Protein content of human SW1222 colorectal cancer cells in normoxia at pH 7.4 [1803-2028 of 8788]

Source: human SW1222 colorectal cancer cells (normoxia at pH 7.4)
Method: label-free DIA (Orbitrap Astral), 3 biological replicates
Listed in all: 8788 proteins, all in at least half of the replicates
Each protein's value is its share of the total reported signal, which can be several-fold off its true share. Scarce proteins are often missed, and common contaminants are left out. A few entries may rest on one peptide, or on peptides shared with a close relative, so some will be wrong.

rank,gene,accession,abundance (ppm)
1803,MRPL21,Q7Z2W9,65
1804,MRPS18B,Q9Y676,65
1805,GPKOW,Q92917,65
1806,AKAP8L,Q9ULX6,65
1807,RSRC2,Q7L4I2,65
1808,CDK5,Q00535,65
1809,DHCR7,Q9UBM7,65
1810,ACTL8,Q9H568,65
1811,CRAT,P43155,65
1812,PPIL3,Q9H2H8,65
1813,POP1,Q99575,65
1814,CFI,P05156,65
1815,COLGALT1,Q8NBJ5,65
1816,ME2,P23368,65
1817,TBL3,Q12788,65
1818,DDX42,Q86XP3,65
1819,NUP54,Q7Z3B4,64
1820,LUZP1,Q86V48,64
1821,UBE2K,P61086,64
1822,RNF114,Q9Y508,64
1823,AK3,Q9UIJ7,64
1824,MAPK13,O15264,64
1825,TAGLN,Q01995,64
1826,CCP110,O43303,64
1827,UHRF1,Q96T88,64
1828,TEX30,Q5JUR7,64
1829,RBM15,Q96T37,64
1830,ZC2HC1A,Q96GY0,64
1831,LYZ,P61626,64
1832,CCZ1B/CCZ1,P86790,64
1833,NSA2,O95478,64
1834,IDE,P14735,64
1835,TRMT2A,Q8IZ69,64
1836,CARHSP1,Q9Y2V2,64
1837,SMARCB1,Q12824,64
1838,SERPINB6,P35237,63
1839,CDK12,Q9NYV4,63
1840,PRCP,P42785,63
1841,MAP2K4,P45985,63
1842,EMG1,Q92979,63
1843,PCYOX1,Q9UHG3,63
1844,PRPF3,O43395,63
1845,NIFK,Q9BYG3,63
1846,CASZ1,Q86V15,63
1847,STRN,O43815,63
1848,UBQLN1,Q9UMX0,63
1849,COPS5,Q92905,63
1850,ARF5,P84085,63
1851,RGS10,O43665,63
1852,PHAX,Q9H814,63
1853,COA7,Q96BR5,63
1854,CDC6,Q99741,63
1855,ZC3H18,Q86VM9,63
1856,EMC2,Q15006,63
1857,WDR43,Q15061,63
1858,NCAPD2,Q15021,63
1859,TK1,P04183,63
1860,IMP3,Q9NV31,63
1861,TOP2B,Q02880,62
1862,SMARCC1,Q92922,62
1863,RING1,Q06587,62
1864,MRPL23,Q16540,62
1865,RRP1,P56182,62
1866,CEP192,Q8TEP8,62
1867,CCNB1,P14635,62
1868,CAMK2D,Q13557,62
1869,FAH,P16930,62
1870,CPT2,P23786,62
1871,DHCR24,Q15392,62
1872,DYNC1LI2,O43237,62
1873,DR1,Q01658,62
1874,EIF3M,Q7L2H7,62
1875,TXN2,Q99757,62
1876,SCRIB,Q14160,62
1877,THUMPD3,Q9BV44,61
1878,MIPEP,Q99797,61
1879,TRIR,Q9BQ61,61
1880,MRPL48,Q96GC5,61
1881,QPRT,Q15274,61
1882,MCMBP,Q9BTE3,61
1883,HINT3,Q9NQE9,61
1884,ARL6IP5,O75915,61
1885,OXCT1,P55809,61
1886,MRPL24,Q96A35,61
1887,PYCR3,Q53H96,61
1888,YIPF5,Q969M3,61
1889,MRPL16,Q9NX20,61
1890,HAX1,O00165,61
1891,STX7,O15400,60
1892,PTPN6,P29350,60
1893,VSNL1,P62760,60
1894,KIAA1671,Q9BY89,60
1895,MRPL49,Q13405,60
1896,DYNC1LI1,Q9Y6G9,60
1897,YARS2,Q9Y2Z4,60
1898,YTHDC1,Q96MU7,60
1899,YME1L1,Q96TA2,60
1900,NUP37,Q8NFH4,60
1901,COASY,Q13057,60
1902,COPZ1,P61923,59
1903,FLOT1,O75955,59
1904,PRPSAP2,O60256,59
1905,NUCB1,Q02818,59
1906,VKORC1L1,Q8N0U8,59
1907,KIF11,P52732,59
1908,ERAL1,O75616,59
1909,MRPL10,Q7Z7H8,59
1910,ADNP,Q9H2P0,59
1911,GSPT2,Q8IYD1,59
1912,PGM3,O95394,59
1913,RBM26,Q5T8P6,59
1914,GABARAPL2,P60520,59
1915,STAT3,P40763,59
1916,NUSAP1,Q9BXS6,59
1917,PLEKHA6,Q9Y2H5,59
1918,KLC2,Q9H0B6,59
1919,TEX264,Q9Y6I9,59
1920,PPHLN1,Q8NEY8,59
1921,SUMF2,Q8NBJ7,59
1922,DBR1,Q9UK59,59
1923,ABCD3,P28288,59
1924,XPNPEP1,Q9NQW7,58
1925,ATP5F1E/ATP5F1EP2,P56381,58
1926,TRIM29,Q14134,58
1927,STT3B,Q8TCJ2,58
1928,DERL1,Q9BUN8,58
1929,SNX6,Q9UNH7,58
1930,RHOT2,Q8IXI1,58
1931,DHX36,Q9H2U1,58
1932,RBM33,Q96EV2,58
1933,ENPP4,Q9Y6X5,58
1934,ATP5MJ,P56378,58
1935,HSPA14,Q0VDF9,58
1936,GLCE,O94923,58
1937,PRPF31,Q8WWY3,58
1938,ISG15,P05161,58
1939,METTL1,Q9UBP6,58
1940,BYSL,Q13895,58
1941,SON,P18583,57
1942,TXNDC9,O14530,57
1943,CALU,O43852,57
1944,SULT1A3/SULT1A4,P0DMM9,57
1945,MTX2,O75431,57
1946,NOP53,Q9NZM5,57
1947,SNX2,O60749,57
1948,ATP5IF1,Q9UII2,57
1949,CCDC86,Q9H6F5,57
1950,UBL4A,P11441,57
1951,SARS2,Q9NP81,57
1952,LIG3,P49916,57
1953,DNM2,P50570,57
1954,TKFC,Q3LXA3,57
1955,KLC1,Q07866,57
1956,SORT1,Q99523,57
1957,GRIPAP1,Q4V328,57
1958,TM9SF4,Q92544,57
1959,CIAO1,O76071,57
1960,ACY1,Q03154,57
1961,YAP1,P46937,56
1962,SNRPB2,P08579,56
1963,SUPT5H,O00267,56
1964,PPP4R2,Q9NY27,56
1965,NLN,Q9BYT8,56
1966,PPAT,Q06203,56
1967,NCLN,Q969V3,56
1968,DYNC1I2,Q13409,56
1969,UGT1A6,P19224,56
1970,DCTN1,Q14203,56
1971,POFUT1,Q9H488,56
1972,GMFB,P60983,56
1973,RAB5A,P20339,56
1974,UBAP2,Q5T6F2,56
1975,NMT1,P30419,56
1976,EHHADH,Q08426,56
1977,NDUFS4,O43181,56
1978,MYL3,P08590,56
1979,PPP2R2A,P63151,56
1980,GGNBP2,Q9H3C7,56
1981,AP3D1,O14617,56
1982,DCUN1D1,Q96GG9,56
1983,LTV1,Q96GA3,56
1984,TIMM21,Q9BVV7,56
1985,GCHFR,P30047,55
1986,ACTR1A,P61163,55
1987,SEH1L,Q96EE3,55
1988,CTCF,P49711,55
1989,ATG16L1,Q676U5,55
1990,ITPRID2,P28290,55
1991,LEO1,Q8WVC0,55
1992,EMC6,Q9BV81,55
1993,AKAP8,O43823,55
1994,POLR1A,O95602,55
1995,TMX3,Q96JJ7,55
1996,ATXN2L,Q8WWM7,55
1997,COPS3,Q9UNS2,55
1998,UROD,P06132,55
1999,CARS2,Q9HA77,55
2000,MMS19,Q96T76,55
2001,ALAD,P13716,55
2002,FIS1,Q9Y3D6,55
2003,MDC1,Q14676,55
2004,SRSF11,Q05519,55
2005,AGK,Q53H12,55
2006,POLR2C,P19387,55
2007,GMPPA,Q96IJ6,55
2008,SMAD5,Q99717,54
2009,MED17,Q9NVC6,54
2010,ARID5B,Q14865,54
2011,GALM,Q96C23,54
2012,ANKHD1,Q8IWZ3,54
2013,SAMM50,Q9Y512,54
2014,SLC4A1AP,Q9BWU0,54
2015,EI24,O14681,54
2016,AUP1,Q9Y679,54
2017,NRM,Q8IXM6,54
2018,NCOA5,Q9HCD5,54
2019,MME,P08473,54
2020,NOL7,Q9UMY1,54
2021,NEK9,Q8TD19,54
2022,CIRBP,Q14011,54
2023,CYP51A1,Q16850,54
2024,ECT2,Q9H8V3,54
2025,EXOSC9,Q06265,53
2026,RPF2,Q9H7B2,53
2027,PWP2,Q15269,53
2028,FAM133B,Q5BKY9,53